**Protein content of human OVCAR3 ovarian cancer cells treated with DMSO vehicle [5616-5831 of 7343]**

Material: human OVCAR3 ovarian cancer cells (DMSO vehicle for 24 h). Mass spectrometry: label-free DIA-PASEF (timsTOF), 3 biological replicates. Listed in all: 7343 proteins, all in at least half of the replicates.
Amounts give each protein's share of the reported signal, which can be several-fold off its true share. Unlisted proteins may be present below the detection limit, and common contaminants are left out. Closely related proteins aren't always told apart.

* ARRDC1 – Arrestin domain-containing protein 1 [Q8N5I2]; 14 ppm
* FUNDC1 – FUN14 domain-containing protein 1 [Q8IVP5]; 14 ppm
* MTM1 – Myotubularin [Q13496]; 14 ppm
* SLC25A29 – Mitochondrial basic amino acids transporter [Q8N8R3]; 14 ppm
* FBXO2 – F-box only protein 2 [Q9UK22]; 14 ppm
* LAYN – Layilin [Q6UX15]; 14 ppm
* NDUFA3 – NADH dehydrogenase [ubiquinone] 1 alpha subcomplex subunit 3 [O95167]; 14 ppm
* TYK2 – Non-receptor tyrosine-protein kinase TYK2 [P29597]; 14 ppm
* MIB2 – E3 ubiquitin-protein ligase MIB2 [Q96AX9]; 14 ppm
* TMEM135 – Transmembrane protein 135 [Q86UB9]; 14 ppm
* DCAF6 – DDB1- and CUL4-associated factor 6 [Q58WW2]; 14 ppm
* CHPF2 – Chondroitin sulfate glucuronyltransferase [Q9P2E5]; 14 ppm
* SMARCAL1 – SWI/SNF-related matrix-associated actin-dependent regulator of chromatin subfamily A-like protein 1 [Q9NZC9]; 14 ppm
* ZFX – Zinc finger X-chromosomal protein [P17010]; 14 ppm
* PTGIS – Prostacyclin synthase [Q16647]; 14 ppm
* TUBGCP3 – Gamma-tubulin complex component 3 [Q96CW5]; 14 ppm
* ABCB10 – ATP-binding cassette sub-family B member 10, mitochondrial [Q9NRK6]; 14 ppm
* FHL1 – Four and a half LIM domains protein 1 [Q13642]; 14 ppm
* ADARB1 – Double-stranded RNA-specific editase 1 [P78563]; 14 ppm
* MAPRE3 – Microtubule-associated protein RP/EB family member 3 [Q9UPY8]; 14 ppm
* SMS – Spermine synthase [P52788]; 14 ppm
* NAA20 – N-alpha-acetyltransferase 20 [P61599]; 14 ppm
* TP53I3 – Quinone oxidoreductase PIG3 [Q53FA7]; 14 ppm
* RAB20 – Ras-related protein Rab-20 [Q9NX57]; 14 ppm
* TDP1 – Tyrosyl-DNA phosphodiesterase 1 [Q9NUW8]; 14 ppm
* NUDT3 – Diphosphoinositol polyphosphate phosphohydrolase 1 [O95989]; 14 ppm
* TTI2 – TELO2-interacting protein 2 [Q6NXR4]; 14 ppm
* TSR2 – Pre-rRNA-processing protein TSR2 homolog [Q969E8]; 14 ppm
* DOCK1 – Dedicator of cytokinesis protein 1 [Q14185]; 14 ppm
* PACS1 – Phosphofurin acidic cluster sorting protein 1 [Q6VY07]; 14 ppm
* STK38L – Serine/threonine-protein kinase 38-like [Q9Y2H1]; 14 ppm
* KEAP1 – Kelch-like ECH-associated protein 1 [Q14145]; 14 ppm
* SNX18 – Sorting nexin-18 [Q96RF0]; 14 ppm
* FTSJ1 – tRNA (cytidine(32)/guanosine(34)-2'-O)-methyltransferase [Q9UET6]; 14 ppm
* ELP3 – Elongator complex protein 3 [Q9H9T3]; 14 ppm
* JMY – Junction-mediating and -regulatory protein [Q8N9B5]; 14 ppm
* TMEM35B – Transmembrane protein 35B [Q8NCS4]; 14 ppm
* KDM4A – Lysine-specific demethylase 4A [O75164]; 14 ppm
* EFL1 – Elongation factor-like GTPase 1 [Q7Z2Z2]; 14 ppm
* WWP1 – NEDD4-like E3 ubiquitin-protein ligase WWP1 [Q9H0M0]; 14 ppm
* UBE2C – Ubiquitin-conjugating enzyme E2 C [O00762]; 14 ppm
* KLHDC4 – Kelch domain-containing protein 4 [Q8TBB5]; 14 ppm
* ARHGAP11A – Rho GTPase-activating protein 11A [Q6P4F7]; 14 ppm
* PPIP5K2 – Inositol hexakisphosphate and diphosphoinositol-pentakisphosphate kinase 2 [O43314]; 14 ppm
* MVD – Diphosphomevalonate decarboxylase [P53602]; 14 ppm
* HSF1 – Heat shock factor protein 1 [Q00613]; 14 ppm
* PRSS8 – Prostasin [Q16651]; 14 ppm
* METTL14 – N(6)-adenosine-methyltransferase non-catalytic subunit METTL14 [Q9HCE5]; 14 ppm
* TIGAR – Fructose-2,6-bisphosphatase TIGAR [Q9NQ88]; 14 ppm
* MED21 – Mediator of RNA polymerase II transcription subunit 21 [Q13503]; 14 ppm
* NAGA – Alpha-N-acetylgalactosaminidase [P17050]; 14 ppm
* HPSE – Heparanase [Q9Y251]; 14 ppm
* HAUS4 – HAUS augmin-like complex subunit 4 [Q9H6D7]; 14 ppm
* TACC2 – Transforming acidic coiled-coil-containing protein 2 [O95359]; 14 ppm
* CBX4 – E3 SUMO-protein ligase CBX4 [O00257]; 14 ppm
* USP13 – Ubiquitin carboxyl-terminal hydrolase 13 [Q92995]; 14 ppm
* PSMB9 – Proteasome subunit beta type-9 [P28065]; 14 ppm
* GIGYF2 – GRB10-interacting GYF protein 2 [Q6Y7W6]; 14 ppm
* RCCD1 – RCC1 domain-containing protein 1 [A6NED2]; 13 ppm
* DHRS3 – Short-chain dehydrogenase/reductase 3 [O75911]; 13 ppm
* PAX6 – Paired box protein Pax-6 [P26367]; 13 ppm
* RWDD2B – RWD domain-containing protein 2B [P57060]; 13 ppm
* IQSEC1 – IQ motif and SEC7 domain-containing protein 1 [Q6DN90]; 13 ppm
* RLIG1 – RNA ligase 1 [Q8N999]; 13 ppm
* PYGL – Glycogen phosphorylase, liver form [P06737]; 13 ppm
* PIK3C3 – Phosphatidylinositol 3-kinase catalytic subunit type 3 [Q8NEB9]; 13 ppm
* ARSK – Arylsulfatase K [Q6UWY0]; 13 ppm
* POLR3F – DNA-directed RNA polymerase III subunit RPC6 [Q9H1D9]; 13 ppm
* TMEM164 – Transmembrane protein 164 [Q5U3C3]; 13 ppm
* NMI – N-myc-interactor [Q13287]; 13 ppm
* RAD23A – UV excision repair protein RAD23 homolog A [P54725]; 13 ppm
* CDCA7L – Cell division cycle-associated 7-like protein [Q96GN5]; 13 ppm
* WASL – Actin nucleation-promoting factor WASL [O00401]; 13 ppm
* HERPUD1 – Homocysteine-responsive endoplasmic reticulum-resident ubiquitin-like domain member 1 protein [Q15011]; 13 ppm
* PRKRIP1 – PRKR-interacting protein 1 [Q9H875]; 13 ppm
* ASCC1 – Activating signal cointegrator 1 complex subunit 1 [Q8N9N2]; 13 ppm
* SLC35A1 – CMP-sialic acid transporter [P78382]; 13 ppm
* CLCN6 – H(+)/Cl(-) exchange transporter 6 [P51797]; 13 ppm
* C12orf57 – Protein C10 [Q99622]; 13 ppm
* RLF – Zinc finger protein Rlf [Q13129]; 13 ppm
* POC5 – Centrosomal protein POC5 [Q8NA72]; 13 ppm
* RBM38 – RNA-binding protein 38 [Q9H0Z9]; 13 ppm
* PRADC1 – Protease-associated domain-containing protein 1 [Q9BSG0]; 13 ppm
* DGKE – Diacylglycerol kinase epsilon [P52429]; 13 ppm
* GSTM2 – Glutathione S-transferase Mu 2 [P28161]; 13 ppm
* NPAT – Protein NPAT [Q14207]; 13 ppm
* APPL2 – DCC-interacting protein 13-beta [Q8NEU8]; 13 ppm
* CD55 – Complement decay-accelerating factor [P08174]; 13 ppm
* INO80B – INO80 complex subunit B [Q9C086]; 13 ppm
* UGCG – Ceramide glucosyltransferase [Q16739]; 13 ppm
* MGLL – Monoglyceride lipase [Q99685]; 13 ppm
* VPS13B – Intermembrane lipid transfer protein VPS13B [Q7Z7G8]; 13 ppm
* TIMP2 – Metalloproteinase inhibitor 2 [P16035]; 13 ppm
* HAUS8 – HAUS augmin-like complex subunit 8 [Q9BT25]; 13 ppm
* HEBP2 – Heme-binding protein 2 [Q9Y5Z4]; 13 ppm
* FSTL1 – Follistatin-related protein 1 [Q12841]; 13 ppm
* RHOD – Rho-related GTP-binding protein RhoD [O00212]; 13 ppm
* CTDP1 – RNA polymerase II subunit A C-terminal domain phosphatase [Q9Y5B0]; 13 ppm
* IL18 – Interleukin-18 [Q14116]; 13 ppm
* WDCP – WD repeat and coiled-coil-containing protein [Q9H6R7]; 13 ppm
* DNAAF10 – Dynein axonemal assembly factor 10 [Q96MX6]; 13 ppm
* PDRG1 – p53 and DNA damage-regulated protein 1 [Q9NUG6]; 13 ppm
* MFSD1 – Lysosomal dipeptide transporter MFSD1 [Q9H3U5]; 13 ppm
* TOP3B – DNA topoisomerase 3-beta-1 [O95985]; 13 ppm
* MRTFB – Myocardin-related transcription factor B [Q9ULH7]; 13 ppm
* NFKB1 – Nuclear factor NF-kappa-B p105 subunit [P19838]; 13 ppm
* ZHX2 – Zinc fingers and homeoboxes protein 2 [Q9Y6X8]; 13 ppm
* BCL9 – B-cell CLL/lymphoma 9 protein [O00512]; 13 ppm
* CALCOCO1 – Calcium-binding and coiled-coil domain-containing protein 1 [Q9P1Z2]; 13 ppm
* SDSL – Serine dehydratase-like [Q96GA7]; 13 ppm
* CSGALNACT2 – Chondroitin sulfate N-acetylgalactosaminyltransferase 2 [Q8N6G5]; 13 ppm
* RAB38 – Ras-related protein Rab-38 [P57729]; 13 ppm
* TXNDC9 – Thioredoxin domain-containing protein 9 [O14530]; 13 ppm
* KIAA1217 – Sickle tail protein homolog [Q5T5P2]; 13 ppm
* PITHD1 – PITH domain-containing protein 1 [Q9GZP4]; 13 ppm
* MB21D2 – Nucleotidyltransferase MB21D2 [Q8IYB1]; 13 ppm
* RNF181 – E3 ubiquitin-protein ligase RNF181 [Q9P0P0]; 13 ppm
* DIPK1A – Divergent protein kinase domain 1A [Q5T7M9]; 13 ppm
* BUB1 – Mitotic checkpoint serine/threonine-protein kinase BUB1 [O43683]; 13 ppm
* HEG1 – Protein HEG homolog 1 [Q9ULI3]; 13 ppm
* NADSYN1 – Glutamine-dependent NAD(+) synthetase [Q6IA69]; 13 ppm
* HAUS1 – HAUS augmin-like complex subunit 1 [Q96CS2]; 13 ppm
* SUPT4H1 – Transcription elongation factor SPT4 [P63272]; 13 ppm
* ABCC5 – ATP-binding cassette sub-family C member 5 [O15440]; 13 ppm
* TUBB1 – Tubulin beta-1 chain [Q9H4B7]; 13 ppm
* MRS2 – Magnesium transporter MRS2 homolog, mitochondrial [Q9HD23]; 13 ppm
* TICRR – Treslin [Q7Z2Z1]; 13 ppm
* MIEF1 – Mitochondrial dynamics protein MIEF1 [Q9NQG6]; 13 ppm
* C5orf22 – UPF0489 protein C5orf22 [Q49AR2]; 13 ppm
* LCMT1 – Leucine carboxyl methyltransferase 1 [Q9UIC8]; 13 ppm
* MAP2K4 – Dual specificity mitogen-activated protein kinase kinase 4 [P45985]; 13 ppm
* TAB1 – TGF-beta-activated kinase 1 and MAP3K7-binding protein 1 [Q15750]; 13 ppm
* DCUN1D3 – DCN1-like protein 3 [Q8IWE4]; 13 ppm
* STAT5B – Signal transducer and activator of transcription 5B [P51692]; 13 ppm
* ALG3 – Dol-P-Man:Man(5)GlcNAc(2)-PP-Dol alpha-1,3-mannosyltransferase [Q92685]; 13 ppm
* SGO1 – Shugoshin 1 [Q5FBB7]; 13 ppm
* TOM1L1 – TOM1-like protein 1 [O75674]; 13 ppm
* AMACR – Alpha-methylacyl-CoA racemase [Q9UHK6]; 13 ppm
* TOR2A – Torsin-2A [Q5JU69]; 13 ppm
* FADD – FAS-associated death domain protein [Q13158]; 13 ppm
* DNAJA4 – DnaJ homolog subfamily A member 4 [Q8WW22]; 13 ppm
* PSMF1 – Proteasome inhibitor PI31 subunit [Q92530]; 13 ppm
* EHD2 – EH domain-containing protein 2 [Q9NZN4]; 13 ppm
* BORCS5 – BLOC-1-related complex subunit 5 [Q969J3]; 13 ppm
* ALDH1A3 – Retinaldehyde dehydrogenase 3 [P47895]; 13 ppm
* SMYD5 – Protein-lysine N-trimethyltransferase SMYD5 [Q6GMV2]; 13 ppm
* PGM2L1 – Glucose 1,6-bisphosphate synthase [Q6PCE3]; 13 ppm
* CHEK2 – Serine/threonine-protein kinase Chk2 [O96017]; 13 ppm
* TAP1 – Antigen peptide transporter 1 [Q03518]; 13 ppm
* SPTBN4 – Spectrin beta chain, non-erythrocytic 4 [Q9H254]; 13 ppm
* DCAF11 – DDB1- and CUL4-associated factor 11 [Q8TEB1]; 13 ppm
* METTL5 – rRNA N(6)-adenosine-methyltransferase METTL5 [Q9NRN9]; 13 ppm
* SIRT2 – NAD-dependent protein deacetylase sirtuin-2 [Q8IXJ6]; 13 ppm
* TUBGCP4 – Gamma-tubulin complex component 4 [Q9UGJ1]; 13 ppm
* LAMA3 – Laminin subunit alpha-3 [Q16787]; 13 ppm
* KLHDC3 – Kelch domain-containing protein 3 [Q9BQ90]; 13 ppm
* PIP4K2A – Phosphatidylinositol 5-phosphate 4-kinase type-2 alpha [P48426]; 13 ppm
* GPAT3 – Glycerol-3-phosphate acyltransferase 3 [Q53EU6]; 13 ppm
* PIAS1 – E3 SUMO-protein ligase PIAS1 [O75925]; 13 ppm
* ING3 – Inhibitor of growth protein 3 [Q9NXR8]; 13 ppm
* LIAT1 – Protein LIAT1 [Q6ZQX7]; 13 ppm
* GALM – Galactose mutarotase [Q96C23]; 13 ppm
* CD320 – CD320 antigen [Q9NPF0]; 13 ppm
* ANKHD1 – Ankyrin repeat and KH domain-containing protein 1 [Q8IWZ3]; 13 ppm
* MTRF1L – Peptide chain release factor 1-like, mitochondrial [Q9UGC7]; 13 ppm
* LAMC2 – Laminin subunit gamma-2 [Q13753]; 13 ppm
* TMCC1 – Transmembrane and coiled-coil domains protein 1 [O94876]; 13 ppm
* PRUNE1 – Exopolyphosphatase PRUNE1 [Q86TP1]; 13 ppm
* PRELID3B – PRELI domain containing protein 3B [Q9Y3B1]; 13 ppm
* IKBKG – NF-kappa-B essential modulator [Q9Y6K9]; 13 ppm
* SCNM1 – Sodium channel modifier 1 [Q9BWG6]; 13 ppm
* PRMT7 – Protein arginine N-methyltransferase 7 [Q9NVM4]; 13 ppm
* AMIGO2 – Amphoterin-induced protein 2 [Q86SJ2]; 13 ppm
* FAM169A – Soluble lamin-associated protein of 75 kDa [Q9Y6X4]; 13 ppm
* GPRC5A – Retinoic acid-induced protein 3 [Q8NFJ5]; 13 ppm
* FBXL20 – F-box/LRR-repeat protein 20 [Q96IG2]; 13 ppm
* CCNY – Cyclin-Y [Q8ND76]; 13 ppm
* COG4 – Conserved oligomeric Golgi complex subunit 4 [Q9H9E3]; 13 ppm
* NT5E – 5'-nucleotidase [P21589]; 13 ppm
* MELTF – Melanotransferrin [P08582]; 13 ppm
* RNASEH1 – Ribonuclease H1 [O60930]; 13 ppm
* CBX6 – Chromobox protein homolog 6 [O95503]; 13 ppm
* ANXA9 – Annexin A9 [O76027]; 13 ppm
* SIRT7 – NAD-dependent protein deacetylase sirtuin-7 [Q9NRC8]; 13 ppm
* PAXIP1 – PAX-interacting protein 1 [Q6ZW49]; 13 ppm
* TBC1D17 – TBC1 domain family member 17 [Q9HA65]; 13 ppm
* WASH3P/WASH2P – Putative WAS protein family homolog 3 [C4AMC7]; 13 ppm
* RNASEH2A – Ribonuclease H2 subunit A [O75792]; 13 ppm
* DSCC1 – Sister chromatid cohesion protein DCC1 [Q9BVC3]; 13 ppm
* GUSB – Beta-glucuronidase [P08236]; 13 ppm
* ASAP1 – Arf-GAP with SH3 domain, ANK repeat and PH domain-containing protein 1 [Q9ULH1]; 13 ppm
* PHLDB1 – Pleckstrin homology-like domain family B member 1 [Q86UU1]; 13 ppm
* PTGR2 – Prostaglandin reductase 2 [Q8N8N7]; 13 ppm
* USP32 – Ubiquitin carboxyl-terminal hydrolase 32 [Q8NFA0]; 13 ppm
* BRIP1 – Fanconi anemia group J protein [Q9BX63]; 13 ppm
* TBC1D9 – TBC1 domain family member 9 [Q6ZT07]; 13 ppm
* ZNF451 – E3 SUMO-protein ligase ZNF451 [Q9Y4E5]; 13 ppm
* ZFHX3 – Zinc finger homeobox protein 3 [Q15911]; 13 ppm
* CLEC16A – Protein CLEC16A [Q2KHT3]; 12 ppm
* GCLC – Glutamate--cysteine ligase catalytic subunit [P48506]; 12 ppm
* GOLT1B – Vesicle transport protein GOT1B [Q9Y3E0]; 12 ppm
* FERMT1 – Fermitin family homolog 1 [Q9BQL6]; 12 ppm
* POLD3 – DNA polymerase delta subunit 3 [Q15054]; 12 ppm
* MLST8 – Target of rapamycin complex subunit LST8 [Q9BVC4]; 12 ppm
* CASP4 – Caspase-4 [P49662]; 12 ppm
* PATL1 – Protein PAT1 homolog 1 [Q86TB9]; 12 ppm
* MIS18BP1 – Mis18-binding protein 1 [Q6P0N0]; 12 ppm
* ZC2HC1A – Zinc finger C2HC domain-containing protein 1A [Q96GY0]; 12 ppm
* TRIP6 – Thyroid receptor-interacting protein 6 [Q15654]; 12 ppm
* FKBP15 – FK506-binding protein 15 [Q5T1M5]; 12 ppm
* TAF1C – TATA box-binding protein-associated factor RNA polymerase I subunit C [Q15572]; 12 ppm
* SETD7 – Histone-lysine N-methyltransferase SETD7 [Q8WTS6]; 12 ppm
* RAF1 – RAF proto-oncogene serine/threonine-protein kinase [P04049]; 12 ppm
* MKLN1 – Muskelin [Q9UL63]; 12 ppm
* TTC4 – Tetratricopeptide repeat protein 4 [O95801]; 12 ppm
* MRPL52 – Large ribosomal subunit protein mL52 [Q86TS9]; 12 ppm